Small ribosomal subunit protein eS1 (Rps3a) in Mus musculus [P97351] (entries 1 to 205 of 616)

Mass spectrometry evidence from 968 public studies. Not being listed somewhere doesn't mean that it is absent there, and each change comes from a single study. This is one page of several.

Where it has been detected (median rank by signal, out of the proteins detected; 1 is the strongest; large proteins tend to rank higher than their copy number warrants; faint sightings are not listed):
- blood progenitor cells [rank 36 of 8300 (1 study)]
- head [rank 32 of 5800 (1 study)]
- Th2 cells [rank 37 of 7200 (2 studies, 31 to 43)]
- pancreatic cancer organoids [rank 38 of 5100 (1 study)]
- preCFU-E bone marrow progenitors [rank 36 of 4400 (1 study)]
- anterior presomitic mesoderm [rank 49 of 7500 (1 study)]
- retinal progenitor cells [rank 39 of 4700 (1 study)]
- E0771 cells [rank 45 of 6000 (1 study)]
- posterior presomitic mesoderm [rank 50 of 7400 (1 study)]
- MEF cells [rank 42 of 5100 (1 study)]
- MPC3 cells [rank 32 of 2500 (1 study)]
- somites [rank 57 of 7500 (1 study)]
- pluripotent stem cells [rank 56 of 7000 (1 study)]
- immortalized macrophages [rank 40 of 3400 (2 studies, 7 to 72)]
- CGR8 cells [rank 56 of 6000 (1 study)]
- CLU177 cells [rank 47 of 4100 (1 study)]
- Th17 cells [rank 51 of 4600 (2 studies)]
- B16-F10 cells [rank 67 of 7400 (1 study)]
- gastruloids [rank 56 of 5000 (1 study)]
- tenocytes [rank 64 of 6200 (1 study)]
- thymus [rank 72 of 7800 (3 studies, 63 to 270)]
- cytotoxic T cells [rank 69 of 6600 (5 studies, 51 to 120)]
- primary myoblasts [rank 60 of 5000 (2 studies, 60 to 61)]
- intestinal crypt (Paneth cell-enriched) [rank 27 of 1000 (1 study)]
- activated B cells [rank 76 of 7800 (2 studies, 74 to 79)]
- CD8+ T cells [rank 70 of 6500 (15 studies, middle half 58 to 160)]
- spermatogonia [rank 67 of 5900 (2 studies, 55 to 79)]
- T-cell blasts [rank 56 of 4100 (1 study)]
- Paneth cells (Mus musculus with Salmonella enterica) [rank 59 of 4600 (1 study)]
- C2C12 cells [rank 68 of 6100 (2 studies, 64 to 73)]
- colon (Mus musculus with Citrobacter rodentium) [rank 61 of 4700 (1 study)]
- BV-2 cells [rank 73 of 6000 (5 studies, 60 to 110)]
- BMA3.1A7 cells [rank 70 of 5500 (1 study)]
- lymph node T cells [rank 79 of 7000 (1 study)]
- spermatocytes [rank 79 of 7000 (1 study)]
- embryonic stem cells [rank 68 of 4900 (26 studies, middle half 48 to 82)]
- N9 microglia [rank 77 of 6300 (1 study)]
- leukemia stem cells [rank 76 of 6100 (2 studies, 67 to 85)]
- KP-1 cells [rank 59 of 3600 (1 study)]
- spinal cord stem cell cultures [rank 69 of 4900 (1 study)]
- preMegE bone marrow progenitors [rank 64 of 4200 (1 study)]
- Paneth cells [rank 67 of 4600 (1 study)]
- naive CD8+ T cells [rank 68 of 4700 (2 studies, 65 to 72)]
- Pfa1 cells [rank 64 of 4100 (1 study)]
- dorsal root ganglion [rank 90 of 7900 (3 studies, 80 to 320)]
- bone marrow monocytes [rank 66 of 4100 (1 study)]
- J774A.1 cells [rank 58 of 3200 (2 studies, 48 to 69)]
- spinal cord neural stem cells [rank 76 of 5400 (1 study)]
- immortalized bone marrow-derived macrophages [rank 69 of 4400 (5 studies, 63 to 280)]
- mIMCD-3 cells [rank 74 of 5100 (2 studies, 63 to 85)]
- CT26 cells [rank 48 of 2100 (1 study)]
- forebrain excitatory neurons [rank 72 of 4700 (1 study)]
- lineage-negative bone marrow cells [rank 69 of 4000 (1 study)]
- lung tumor-derived cells [rank 47 of 1800 (1 study)]
- induced regulatory T cells [rank 69 of 3800 (1 study)]
- T cells [rank 80 of 5100 (4 studies, 53 to 140)]
- Pfa1 embryonic fibroblasts [rank 50 of 1900 (1 study)]
- MutuDC cells [rank 92 of 6400 (1 study)]
- Ba/F3 cells [rank 81 of 4900 (3 studies, 57 to 88)]
- cortical projection neurons [rank 44 of 1400 (1 study)]
- kidney medullary cells [rank 76 of 4200 (1 study)]
- Hoxb8 progenitor cells [rank 81 of 4800 (1 study)]
- LLC cells [rank 87 of 5500 (1 study)]
- RAW264.7 cells (Mus musculus with Streptococcus suis) [rank 63 of 2800 (1 study)]
- reticulocytes [rank 54 of 2000 (1 study)]
- LM3 cells [rank 92 of 5800 (1 study)]
- preosteoclasts [rank 91 of 5600 (1 study)]
- fibroblasts [rank 98 of 6400 (2 studies, 84 to 110)]
- AML cells [rank 92 of 5600 (1 study)]
- NIH-3T3 cells [rank 80 of 4100 (10 studies, middle half 62 to 86)]
- osteoclasts [rank 74 of 3400 (1 study)]
- Neuro-2a cells [rank 92 of 5200 (4 studies, 26 to 200)]
- intestinal organoids [rank 87 of 4600 (3 studies, 62 to 100)]
- pancreatic epithelial cells [rank 95 of 5400 (1 study)]
- muscle stem cells [rank 100 of 5900 (2 studies, 70 to 130)]
- small cell lung cancer cells [rank 100 of 5700 (1 study)]
- hematopoietic progenitor cells [rank 110 of 6600 (1 study)]
- RAW264.7 cells [rank 84 of 3800 (6 studies, 43 to 320)]
- LSK hematopoietic stem and progenitor cells [rank 54 of 1500 (1 study)]
- natural killer cells [rank 94 of 4600 (2 studies, 86 to 100)]
- KPK cells [rank 85 of 3700 (1 study)]
- paw skin [rank 120 of 6900 (2 studies, 100 to 130)]
- neocortex [rank 100 of 5100 (1 study)]
- bone marrow pro/pre-B cells [rank 93 of 4200 (1 study)]
- AML12 cells [rank 95 of 4100 (3 studies, 54 to 130)]
- peritoneal exudate cells [rank 110 of 4700 (1 study)]
- embryonic fibroblasts [rank 110 of 4800 (26 studies, middle half 63 to 160)]
- Y1 cells [rank 91 of 3400 (1 study)]
- liver sinusoidal endothelial cells [rank 130 of 6500 (1 study)]
- spinal cord macrophages [rank 140 of 8400 (1 study)]
- IMG microglial cells [rank 140 of 7700 (2 studies, 100 to 180)]
- lens [rank 88 of 3100 (2 studies, 75 to 100)]
- neural progenitor cells [rank 77 of 2400 (3 studies, 37 to 160)]
- J774A.1 cells (Mus musculus with Mycobacterium smegmatis) [rank 33 of 430 (1 study)]
- bEnd.3 cells [rank 120 of 5300 (2 studies, 89 to 140)]
- stomach [rank 140 of 7700 (3 studies, 110 to 210)]
- pericytes [rank 110 of 5000 (1 study)]
- B16 cells [rank 120 of 5600 (1 study)]
- spleen [rank 130 of 6100 (13 studies, middle half 79 to 220)]
- CD4+ T cells [rank 130 of 6100 (9 studies, middle half 91 to 200)]
- NSC-34 cells [rank 130 of 6300 (1 study)]
- bone marrow-derived dendritic cells (Mus musculus with Murine coronavirus) [rank 85 of 2600 (1 study)]
- spleen B cells [rank 130 of 5900 (2 studies, 100 to 160)]
- large intestine [rank 150 of 7300 (1 study)]
- neural stem cells [rank 100 of 3600 (4 studies, 77 to 300)]
- γδT17 cells [rank 130 of 6100 (1 study)]
- pancreatic islets [rank 130 of 5500 (7 studies, 53 to 210)]
- mammary tumor cells [rank 93 of 2800 (2 studies, 79 to 110)]
- cultured microglia [rank 150 of 7000 (1 study)]
- activated CD4+ T cells [rank 120 of 4600 (2 studies, 110 to 140)]
- marginal zone B cells [rank 120 of 4900 (1 study)]
- splenic marginal zone B cells [rank 130 of 4900 (1 study)]
- RIL-175 cells [rank 79 of 1900 (1 study)]
- skin fibroblasts [rank 140 of 5400 (1 study)]
- GT1-7 cells [rank 110 of 3700 (1 study)]
- 3T3-L1 adipocytes [rank 100 of 3000 (1 study)]
- proximal colon [rank 150 of 5900 (1 study)]
- fetal liver HSPCs [rank 120 of 3800 (1 study)]
- cortical neurons (Mus musculus with West Nile virus) [rank 130 of 4800 (1 study)]
- ear dermis [rank 85 of 2000 (1 study)]
- Hoxb8-FL cells [rank 98 of 2600 (1 study)]
- hippocampal neurons [rank 160 of 7300 (2 studies, 85 to 240)]
- B cells [rank 150 of 6000 (3 studies, 120 to 270)]
- cardiac endothelial cells [rank 90 of 2100 (1 study)]
- granulosa cells [rank 110 of 3200 (1 study)]
- macrophages [rank 150 of 5500 (2 studies, 92 to 200)]
- bone marrow inflammatory monocytes [rank 160 of 6700 (1 study)]
- neuroblastoma tumor [rank 180 of 8200 (2 studies)]
- blastocyst [rank 130 of 4200 (5 studies, 82 to 420)]
- pancreatic ductal adenocarcinoma xenograft (Homo sapiens with Mus musculus) [rank 110 of 2800 (1 study)]
- Hepa 1-6 cells [rank 180 of 7800 (1 study)]
- primary neurons [rank 150 of 5000 (2 studies, 110 to 190)]
- cardiac outflow tract [rank 160 of 6200 (1 study)]
- lung tumor [rank 150 of 5000 (2 studies, 90 to 200)]
- cortical neurons [rank 150 of 4900 (9 studies, middle half 110 to 190)]
- C2C12 myotubes [rank 130 of 3700 (4 studies, 96 to 200)]
- tail tendon [rank 100 of 2300 (1 study)]
- pancreas [rank 92 of 1800 (6 studies, 42 to 200)]
- EpH4 cells [rank 91 of 1800 (1 study)]
- mast cells [rank 170 of 6600 (1 study)]
- distal colon [rank 170 of 6000 (1 study)]
- C2C12 myoblasts [rank 90 of 1700 (1 study)]
- calvarial osteoblasts [rank 150 of 4800 (1 study)]
- back skin dermis [rank 99 of 1900 (1 study)]
- activated splenocytes [rank 160 of 5000 (1 study)]
- iKras PDAC cells [rank 170 of 5100 (1 study)]
- lung adenocarcinoma cells [rank 180 of 5500 (1 study)]
- embryonic cerebral cortex [rank 190 of 6200 (2 studies, 120 to 260)]
- pancreatic cancer cells [rank 210 of 7100 (1 study)]
- bone marrow-derived dendritic cells [rank 130 of 2900 (2 studies, 110 to 160)]
- abscess interface (Mus musculus with Staphylococcus aureus) [rank 120 of 2200 (1 study)]
- colon crypt stem cells [rank 100 of 1600 (1 study)]
- peritoneal mast cells [rank 180 of 4700 (1 study)]
- reprogrammed hepatocytes [rank 160 of 3800 (1 study)]
- Hoxb8-derived macrophages [rank 190 of 5100 (2 studies, 120 to 260)]
- embryo head [rank 230 of 7400 (1 study)]
- glomerulus [rank 180 of 4200 (5 studies, 71 to 530)]
- inhibitory forebrain neurons [rank 170 of 3800 (1 study)]
- embryo [rank 200 of 5400 (2 studies, 23 to 380)]
- kidney glomerulus [rank 260 of 8800 (1 study)]
- naive CD4+ T cells [rank 160 of 3500 (4 studies, 86 to 340)]
- round spermatids [rank 220 of 6100 (2 studies, 100 to 350)]
- small intestine epithelium [rank 190 of 4200 (2 studies, 180 to 200)]
- hepatoma cells [rank 270 of 8600 (1 study)]
- colon epithelium (Mus musculus with Citrobacter rodentium) [rank 240 of 6300 (1 study)]
- gastric epithelial cells [rank 200 of 4400 (1 study)]
- lymph node fibroblastic reticular cells [rank 160 of 2800 (1 study)]
- colon [rank 180 of 3300 (12 studies, middle half 120 to 230)]
- intestinal crypts [rank 190 of 3800 (2 studies, 100 to 280)]
- podocytes [rank 230 of 5500 (2 studies, 220 to 230)]
- blood basophils [rank 190 of 3700 (1 study)]
- ML-1 cells [rank 260 of 7000 (1 study)]
- gonadal white adipocytes [rank 280 of 7600 (1 study)]
- jejunum [rank 210 of 4500 (4 studies, 92 to 580)]
- ovary [rank 260 of 6900 (2 studies, 220 to 300)]
- alveolar type 2 cells [rank 200 of 3700 (1 study)]
- cancer-associated fibroblasts [rank 240 of 5500 (1 study)]
- muscle satellite cells [rank 170 of 2700 (1 study)]
- small intestine [rank 230 of 5200 (3 studies, 180 to 280)]
- ileum (Mus musculus with Schistosoma mansoni) [rank 110 of 1100 (1 study)]
- prostate [rank 180 of 3100 (2 studies, 160 to 200)]
- cortical thymic epithelial cells [rank 180 of 2900 (1 study)]
- NCU10K cells [rank 200 of 3600 (1 study)]
- forepaw [rank 200 of 3500 (1 study)]
- MH22a cells [rank 260 of 6300 (1 study)]
- peritoneal macrophages [rank 270 of 6800 (1 study)]
- thoracic aorta [rank 300 of 7900 (1 study)]
- submandibular gland [rank 210 of 3900 (1 study)]
- MIN6 cells [rank 250 of 5600 (2 studies, 140 to 360)]
- neural retina [rank 270 of 6200 (2 studies, 200 to 330)]
- cortical astrocytes [rank 210 of 3900 (2 studies, 200 to 220)]
- cecum [rank 220 of 4200 (1 study)]
- ileum [rank 140 of 1600 (3 studies, 89 to 490)]
- bone marrow [rank 180 of 2600 (5 studies, 67 to 250)]
- back skin [rank 210 of 3600 (1 study)]
- bone marrow-derived macrophages [rank 220 of 3600 (13 studies, middle half 150 to 270)]
- liver-recruited macrophages [rank 240 of 4600 (1 study)]
- intestinal epithelial cells [rank 310 of 7300 (1 study)]
- intestine [rank 280 of 6000 (4 studies, 140 to 930)]
- lung fibroblasts [rank 310 of 7100 (1 study)]
- pelvis [rank 290 of 6100 (1 study)]
- colon absorptive progenitor cells [rank 150 of 1600 (1 study)]
- cultured hippocampal neurons [rank 250 of 4400 (1 study)]
- colonic mucus [rank 150 of 1500 (1 study)]
- colon epithelial cells [rank 260 of 4700 (5 studies, 54 to 370)]